E3 ubiquitin-protein ligase HUWE1 (HUWE1), Homo sapiens (entries 1 to 243 of 1218)

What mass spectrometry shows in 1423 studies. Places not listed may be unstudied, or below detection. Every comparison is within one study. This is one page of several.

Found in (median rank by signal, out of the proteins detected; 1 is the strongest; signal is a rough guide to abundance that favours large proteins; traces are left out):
cervical squamous cell carcinoma cells | no. 15 of 6300 (1 study)
KBM-7 cells | no. 31 of 7500 (1 study)
LM2 cells | no. 31 of 7400 (1 study)
naive pluripotent stem cells | no. 25 of 4300 (1 study)
iPSC-derived neuronal cells | no. 38 of 7600 (1 study)
HCCLM3 cells | no. 36 of 5800 (1 study)
D283 Med cells | no. 58 of 9600 (1 study)
GSC456 glioblastoma stem cells | no. 51 of 7000 (1 study)
iPSC-derived neural cells | no. 59 of 8300 (1 study)
lymphoblastoid cells | no. 42 of 3600 (2 studies, 23 to 61)
JJN-3 cells | no. 68 of 8400 (1 study)
MCF7 and T47D cells | no. 66 of 7400 (1 study)
embryoid bodies | no. 68 of 7200 (1 study)
SNU-423 cells | no. 73 of 6600 (1 study)
RC-K8 cells | no. 89 of 7800 (1 study)
ovarian clear cell carcinoma cells | no. 79 of 6100 (1 study)
NCI-H929 cells | no. 97 of 8500 (1 study)
urothelial tumoroids | no. 67 of 3800 (1 study)
NALM-6 cells | no. 100 of 8100 (1 study)
A549-hACE2 cells | no. 94 of 6700 (1 study)
MDA-MB-231-LM2 cells | no. 87 of 5600 (1 study)
A549-hACE2 cells (Homo sapiens with Severe acute respiratory syndrome coronavirus 2) | no. 96 of 6700 (1 study)
osteosarcoma cells | no. 100 of 7100 (1 study)
renal proximal tubular epithelial cells (Homo sapiens with BK polyomavirus) | no. 100 of 7500 (1 study)
OCI-Ly1 cells | no. 110 of 7900 (1 study)
SW480 and SW620 cells | no. 77 of 3700 (1 study)
renal proximal tubular epithelial cells | no. 110 of 7500 (1 study)
testis | no. 100 of 5700 (1 study)
A549 cells (Homo sapiens with Simian adenovirus Y25 with Severe acute respiratory syndrome coronavirus 2) | no. 110 of 6400 (1 study)
SNU-C5 cells (Homo sapiens with Escherichia coli) | no. 140 of 9100 (1 study)
Ewing sarcoma xenograft tumors (Homo sapiens with Mus musculus) | no. 110 of 5600 (1 study)
TEX cells | no. 130 of 6800 (1 study)
MEL202 R625G-DEG cells | no. 140 of 7900 (1 study)
urothelial cells (Homo sapiens with BK polyomavirus) | no. 140 of 7500 (1 study)
urothelial cells | no. 140 of 7500 (1 study)
CHME3 cells | no. 100 of 3800 (1 study)
urothelial tumor cells | no. 100 of 3700 (1 study)
HFFF2 cells (Homo sapiens with Human betaherpesvirus 5) | no. 140 of 6800 (1 study)
BT-549 cells | no. 140 of 5900 (4 studies, 73 to 470)
U1 cells (Homo sapiens with Human immunodeficiency virus 1) | no. 140 of 6400 (1 study)
osteoblasts | no. 150 of 7100 (1 study)
SNU-C5 cells | no. 170 of 8000 (1 study)
pleura | no. 140 of 5500 (1 study)
hepatic progenitor cells | no. 110 of 3400 (1 study)
endothelial cells | no. 130 of 4300 (1 study)
giant cell tumor of bone cells | no. 170 of 7000 (1 study)
HFFF-TERT fibroblasts (Homo sapiens with Human betaherpesvirus 5) | no. 170 of 7000 (2 studies, 110 to 220)
kidney tubular epithelial cells | no. 190 of 9200 (1 study)
MRC-5 cells (Homo sapiens with Simian adenovirus Y25 with Severe acute respiratory syndrome coronavirus 2) | no. 160 of 5900 (1 study)
KM12L4a cells | no. 160 of 5600 (1 study)
Huh7 cells (Homo sapiens with MERS coronavirus) | no. 180 of 6900 (1 study)
A549 cells (Homo sapiens with Human adenovirus C serotype 5) | no. 170 of 5600 (1 study)
NCI-H1568 cells | no. 190 of 7200 (1 study)
tumor | no. 180 of 6200 (1 study)
A673 cells | no. 180 of 5900 (2 studies, 46 to 300)
iPSC-derived retinal pigment epithelium | no. 200 of 7600 (1 study)
fibroblasts (Homo sapiens with Human betaherpesvirus 5) | no. 200 of 6900 (1 study)
Hep3B2.1-7 cells | no. 200 of 6600 (1 study)
ABC-1 cells | no. 150 of 3300 (1 study)
GAMG cells | no. 210 of 7000 (2 studies, 160 to 270)
COR-L24 cells | no. 240 of 8500 (1 study)
retinal pigment epithelium | no. 230 of 7100 (1 study)
fibroblasts (Homo sapiens with human cytomegalovirus) | no. 220 of 6600 (1 study)
iPSC-derived neural stem cells (Homo sapiens with Zika virus) | no. 100 of 1500 (1 study)
iPS cells | no. 160 of 3400 (5 studies, 75 to 1500)
MDA-MB-468 cells | no. 210 of 6200 (4 studies, 43 to 290)
cancer cell lines | no. 230 of 6900 (2 studies, 200 to 260)
Panc 10.05 cells | no. 210 of 5500 (1 study)
synovial membrane | no. 240 of 7000 (1 study)
GP2d cells | no. 230 of 6200 (1 study)
LS180 cells | no. 310 of 11000 (1 study)
fibroblasts (Homo sapiens with Murine respirovirus) | no. 250 of 7300 (1 study)
mesangial cells | no. 250 of 6800 (1 study)
HFFF2 cells | no. 250 of 6700 (1 study)
pancreatic neuroendocrine neoplasm | no. 260 of 7000 (1 study)
MM6 cells | no. 240 of 5900 (1 study)
1BR3-hTERT cells | no. 280 of 7400 (1 study)
UPMD2 cells | no. 180 of 3200 (1 study)
stem cell-derived cerebral organoids | no. 250 of 5600 (1 study)
Mono-Mac-6 cells | no. 260 of 6000 (1 study)
femoral artery | no. 210 of 3600 (1 study)
hepatocyte-like cells | no. 200 of 3300 (1 study)
UPMM2 cells | no. 190 of 3000 (1 study)
SUIT-2.028 cells | no. 140 of 1700 (1 study)
placenta barrier model | no. 290 of 7000 (1 study)
intestinal epithelial cell monolayers | no. 260 of 5500 (1 study)
hippocampal graft (Homo sapiens with Mus musculus) | no. 310 of 7600 (1 study)
entorhinal cortex | no. 250 of 4800 (1 study)
U937 cells | no. 260 of 5400 (6 studies, 64 to 1100)
mammary epithelial and breast cancer cell lines | no. 240 of 4300 (1 study)
pluripotent stem cell-derived neurons | no. 240 of 4100 (1 study)
iPSC-derived neural stem cells (Homo sapiens with Dengue virus) | no. 140 of 1500 (1 study)
ME-1 cells | no. 280 of 5800 (1 study)
A549 cells (Homo sapiens with Influenza B virus) | no. 270 of 5300 (1 study)
Kasumi-1 cells | no. 250 of 4500 (3 studies, 110 to 400)
293T cells (Homo sapiens with Severe acute respiratory syndrome coronavirus 2) | no. 330 of 7600 (1 study)
HFFF-TERT fibroblasts | no. 320 of 6900 (2 studies, 250 to 390)
perirhinal cortex | no. 270 of 4900 (1 study)
organotypic epidermis | no. 320 of 6700 (1 study)
NT2-D1 cells | no. 270 of 4800 (1 study)
T2 cells | no. 270 of 4700 (1 study)
ML-2 cells | no. 300 of 5800 (1 study)
internal thoracic artery endothelial cells | no. 220 of 3000 (1 study)
lentoid bodies | no. 370 of 8700 (1 study)
1321N1 cells | no. 410 of 11000 (1 study)
cultured cancer cells | no. 360 of 8300 (1 study)
VM-Cub-1 cells | no. 200 of 2400 (1 study)
KG-1 cells | no. 320 of 6000 (1 study)
iPSC-derived cardioids | no. 280 of 4600 (1 study)
SKOV3-IP1 cells | no. 330 of 6300 (1 study)
THP-1 macrophages (Homo sapiens with Vaccinia virus) | no. 360 of 7200 (1 study)
differentiated neural progenitor cells | no. 320 of 5900 (1 study)
medulloblastoma | no. 370 of 7700 (2 studies, 270 to 470)
induced regulatory T cells | no. 250 of 3500 (1 study)
SD-1 cells | no. 320 of 5700 (1 study)
SCC13 cells | no. 280 of 4400 (1 study)
UPMM3 cells | no. 240 of 3200 (1 study)
glioblastoma stem cells | no. 250 of 3400 (1 study)
cortical organoids | no. 300 of 4800 (5 studies, 46 to 610)
CD34+ hematopoietic stem/progenitor cells | no. 360 of 7000 (1 study)
EOL-1 cells | no. 330 of 5900 (1 study)
MKL-1 cells (Homo sapiens with Merkel cell polyomavirus) | no. 270 of 3900 (1 study)
pericytes (Homo sapiens with Human immunodeficiency virus 1 with Severe acute respiratory syndrome coronavirus 2) | no. 350 of 6500 (1 study)
JeKo-1 cells | no. 320 of 5500 (1 study)
HFFF-TERT fibroblasts (Homo sapiens with Vaccinia virus) | no. 360 of 6900 (2 studies, 290 to 440)
liver sinusoidal endothelial cells | no. 360 of 6800 (1 study)
KG-1a cells | no. 340 of 6000 (1 study)
SIG-M5 cells | no. 340 of 5800 (1 study)
WaGa cells (Homo sapiens with Merkel cell polyomavirus) | no. 290 of 4200 (1 study)
PeTa cells | no. 270 of 3700 (1 study)
imBMEP-A cells | no. 270 of 3500 (1 study)
SET-2 cells | no. 350 of 5900 (1 study)
CA1 region of hippocampus | no. 340 of 5300 (1 study)
MOLT-4 cells | no. 350 of 5600 (2 studies, 120 to 570)
92-1 cells | no. 250 of 2900 (1 study)
LNCaP AI cells | no. 380 of 6700 (1 study)
HaCaT cells (Homo sapiens with Human alphaherpesvirus 1) | no. 350 of 5800 (1 study)
kidney tubulointerstitium | no. 380 of 6800 (1 study)
H9 embryonic stem cells | no. 320 of 4600 (1 study)
RS4;11 cells | no. 360 of 5800 (1 study)
bladder cancer cell lines | no. 330 of 4900 (1 study)
pericytes | no. 390 of 6500 (1 study)
pericytes (Homo sapiens with Severe acute respiratory syndrome coronavirus 2) | no. 390 of 6500 (1 study)
Ewing sarcoma cells | no. 420 of 7300 (1 study)
iPSC-derived neural stem cells | no. 190 of 1500 (1 study)
lung microvascular endothelial cells | no. 340 of 4600 (1 study)
HK-2 cells (Homo sapiens with Severe acute respiratory syndrome coronavirus 2) | no. 330 of 4300 (1 study)
iPSC-derived astrocytes (Homo sapiens with JC polyomavirus) | no. 440 of 7600 (1 study)
KMS-34 cells | no. 340 of 4700 (1 study)
iPSC-derived cardiac cells | no. 420 of 6800 (1 study)
nucleus pulposus | no. 150 of 830 (1 study)
KYSE-270 cells | no. 460 of 8300 (1 study)
PL-21 cells | no. 380 of 5700 (1 study)
OECM-1 cells | no. 410 of 6700 (1 study)
293T cells | no. 370 of 5400 (2 studies, 350 to 390)
nasal mucosa | no. 320 of 4000 (1 study)
prefrontal cortex | no. 480 of 8500 (1 study)
BT-474 cells | no. 390 of 5800 (4 studies, 44 to 1300)
T-ALL cells | no. 450 of 7500 (1 study)
ovarian tumor | no. 450 of 7300 (3 studies, 290 to 1400)
K029A cells | no. 430 of 6600 (1 study)
Huh7 cells (Homo sapiens with SARS coronavirus) | no. 430 of 6500 (1 study)
UT-7 cells | no. 410 of 5900 (1 study)
LM3 cells | no. 390 of 5300 (1 study)
NCI-H660 cells | no. 520 of 9500 (1 study)
CHP-212 cells | no. 230 of 1900 (1 study)
medulloblastoma tumor | no. 490 of 8300 (1 study)
pancreatic stellate cells | no. 350 of 4200 (1 study)
HL-60 cells | no. 400 of 5400 (5 studies, 170 to 2000)
enteroids | no. 430 of 6300 (1 study)
mesenchymal stem cells | no. 430 of 6300 (3 studies, 180 to 710)
TT cells | no. 510 of 8100 (1 study)
hepatic stellate cells | no. 450 of 6400 (1 study)
bone marrow mesenchymal stem cells | no. 420 of 5500 (2 studies, 180 to 670)
PC-3 cells | no. 430 of 5800 (10 studies, middle half 300 to 1200)
synovial fibroblasts | no. 440 of 6000 (1 study)
2102Ep cells | no. 320 of 3200 (1 study)
appendix | no. 260 of 2000 (1 study)
H4 cells | no. 420 of 5100 (1 study)
iPSC-derived myoblasts | no. 440 of 5700 (1 study)
Patu-T cells | no. 310 of 2800 (1 study)
midbrain organoids | no. 390 of 4400 (2 studies, 210 to 570)
SUM159PT cells | no. 440 of 5600 (5 studies, 65 to 2200)
HEL92.1.7 cells | no. 450 of 5800 (1 study)
Hs 578T cells | no. 450 of 5600 (2 studies, 200 to 700)
OCI-AML5 cells | no. 460 of 5900 (1 study)
hTERT RPE-1 cells | no. 510 of 7100 (3 studies, 110 to 1500)
embryonic stem cells | no. 510 of 7100 (6 studies, 89 to 1800)
Tig120 fibroblasts | no. 360 of 3500 (1 study)
MUTZ-3 cells | no. 390 of 4200 (1 study)
activated CD4+ T cells | no. 360 of 3400 (1 study)
RPMI-8226 cells | no. 430 of 4900 (3 studies, 400 to 720)
BxPC-3 cells | no. 360 of 3300 (3 studies, 350 to 730)
A549 cells (Homo sapiens with Influenza A virus) | no. 520 of 7100 (4 studies, 410 to 1600)
A549-ACE2 cells | no. 470 of 5700 (3 studies, 100 to 550)
white matter | no. 370 of 3600 (3 studies, 280 to 1200)
oocytes | no. 280 of 1900 (1 study)
A549-ACE2 cells (Homo sapiens with Severe acute respiratory syndrome coronavirus 2) | no. 480 of 5700 (3 studies, 100 to 570)
A549-ACE2 cells (Homo sapiens with Severe acute respiratory syndrome-related coronavirus) | no. 480 of 5700 (1 study)
hematopoietic stem cells | no. 370 of 3500 (1 study)
low-grade serous ovarian carcinoma cell lines | no. 470 of 5500 (1 study)
SW620 cells | no. 450 of 5000 (6 studies, 230 to 940)
peripheral blood mononuclear cells | no. 500 of 6100 (4 studies, 200 to 2500)
NCI-H1975 cells | no. 470 of 5500 (2 studies, 260 to 690)
granulosa cells | no. 400 of 4000 (4 studies, 110 to 730)
SCaBER cells | no. 470 of 5400 (1 study)
low-grade serous ovarian cancer cells | no. 380 of 3400 (1 study)
dermal lymphatic endothelial cells | no. 440 of 4600 (1 study)
SU.86.86 cells | no. 580 of 7900 (1 study)
MelJuSo cells | no. 460 of 5000 (2 studies)
LS1034 cells | no. 580 of 7900 (1 study)
SaOS-2 cells | no. 490 of 5400 (2 studies, 160 to 810)
A549 cells | no. 520 of 6200 (31 studies, middle half 320 to 1100)
U-87 MG cells | no. 480 of 5200 (4 studies, 390 to 2300)
neural stem cell spheroids | no. 350 of 2600 (1 study)
SW480 cells | no. 560 of 6500 (9 studies, middle half 460 to 990)
iris | no. 360 of 2800 (1 study)
DKFZ-BT66 cells | no. 530 of 5700 (1 study)
RKO cells | no. 500 of 5200 (9 studies, middle half 470 to 580)
mammary xenograft tumor (Homo sapiens with Mus musculus) | no. 630 of 8100 (1 study)
SW1990 cells | no. 580 of 7000 (1 study)
HUVEC-CS cells | no. 540 of 5900 (1 study)
glioma stem cells | no. 590 of 7000 (3 studies, 590 to 810)
OCI-AML2 cells | no. 510 of 5200 (2 studies, 500 to 520)
UM-UC-3 cells | no. 450 of 4100 (2 studies, 400 to 510)
dermal microvascular endothelial cells | no. 580 of 6700 (2 studies, 190 to 970)
brain microvascular endothelial cells | no. 490 of 4900 (5 studies, 450 to 1200)
OCI-AML3 cells | no. 470 of 4300 (3 studies, 360 to 600)
astrocytes (Homo sapiens with Severe acute respiratory syndrome coronavirus 2) | no. 530 of 5600 (1 study)
head and neck squamous cell carcinoma tumor | no. 680 of 9200 (1 study)
HFFF-TERT fibroblasts (Homo sapiens with human cytomegalovirus) | no. 550 of 5800 (1 study)
PLB-985 cells | no. 560 of 5900 (1 study)
SK-OV-3 cells | no. 480 of 4400 (4 studies, 260 to 1000)
bronchial epithelial cells (Homo sapiens with Severe acute respiratory syndrome-related coronavirus) | no. 540 of 5400 (1 study)
cultured breast cell line | no. 610 of 6900 (1 study)
THP-1 cells (Homo sapiens with Semliki Forest virus) | no. 520 of 4900 (1 study)
NCI-H838 cells | no. 410 of 3100 (1 study)
SKM-1 cells | no. 580 of 6000 (1 study)
NCI-H292 cells | no. 340 of 2000 (1 study)
astrocytes (Homo sapiens with Human immunodeficiency virus 1 with Severe acute respiratory syndrome coronavirus 2) | no. 560 of 5600 (1 study)
SiHa cells (Homo sapiens with Human papillomavirus type 16) | no. 470 of 3900 (1 study)
premotor cortex | no. 460 of 3700 (1 study)
meibomian gland carcinoma cells | no. 460 of 3800 (1 study)